## TG 18:2_44:10

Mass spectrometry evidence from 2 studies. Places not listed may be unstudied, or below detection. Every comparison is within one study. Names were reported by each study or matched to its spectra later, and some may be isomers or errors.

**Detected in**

liver (Mus musculus)	1 study
liver tumor (Mus musculus)	1 study

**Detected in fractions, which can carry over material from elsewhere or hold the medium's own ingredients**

SH-SY5Y cells, endolysosomes (Homo sapiens)	1 study

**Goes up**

high fat diet vs control diet, both PBS injected [liver of adult male C57BL/6N mice]: 6.1-fold (n=4)